**Theophylline**

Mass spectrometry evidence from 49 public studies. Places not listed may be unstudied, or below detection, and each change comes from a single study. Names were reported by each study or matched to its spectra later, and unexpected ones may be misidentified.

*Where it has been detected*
- blood plasma (Homo sapiens) [23 studies]
- blood serum (Homo sapiens) [9 studies]
- urine (Homo sapiens) [6 studies]
- feces (Homo sapiens) [4 studies]
- blood (Homo sapiens) [2 studies]
- feces (microbial community with Homo sapiens) [2 studies]
- sputum (Homo sapiens) [1 study]
- pancreatic cyst fluid (Homo sapiens) [1 study]
- muscle (Homo sapiens) [1 study]
- liver (Homo sapiens) [1 study]
- saliva (Homo sapiens) [1 study]
- intestinal lumen (Homo sapiens) [1 study]
- stool (Homo sapiens) [1 study]
- thyroid (Homo sapiens) [1 study]
- cerebrospinal fluid (Homo sapiens) [1 study]
- blood serum (Mus musculus) [1 study]

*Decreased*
- day 9 (after antibiotics and bowel purge) vs baseline, on enteral nutrition diet [blood plasma of healthy adult volunteers]: 5.8-fold (n=10)
- day 15 (recovery after antibiotics and bowel purge) vs baseline, on enteral nutrition diet [blood plasma of healthy adult volunteers]: 4.7-fold (n=10)
- 4-day vegetarian diet vs habitual omnivorous diet [blood plasma of healthy omnivorous adult women]: 9.6-fold (n=35)
- gallstone disease with Liver-Gallbladder Damp-Heat syndrome vs healthy [serum of adult humans with gallstone disease vs serum of adult humans]: 39-fold (n=28)
- 4-day vegetarian diet vs habitual omnivorous diet [urine of healthy omnivorous adult women]: 11-fold (n=35)
- last week before death vs more than 12 weeks before death [urine of patients with lung cancer]: 1.8-fold (n=26)